# 5571789, RAB family GTPase in Aedes aegypti

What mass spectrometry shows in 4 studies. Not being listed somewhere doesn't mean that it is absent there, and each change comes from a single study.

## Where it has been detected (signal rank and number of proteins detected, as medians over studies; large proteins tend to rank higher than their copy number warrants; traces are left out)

- Aag-2 cells (Aedes aegypti with Chikungunya virus) [no. 280 of 1300 (1 study)]
- larva [no. 230 of 860 (1 study)]
- Aag-2 cells [no. 300 of 1400 (1 study)]
- embryo (Aedes aegypti with Wolbachia pipientis) [no. 370 of 1000 (1 study)]
- midgut [no. 790 of 2900 (1 study)]
- testis (Aedes aegypti with Wolbachia pipientis) [no. 790 of 2400 (1 study)]

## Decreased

- 10 mM hemin for 24 h vs untreated [whole fourth-instar larvae of Aedes aegypti Rockefeller strain]: 8.9x (n=3)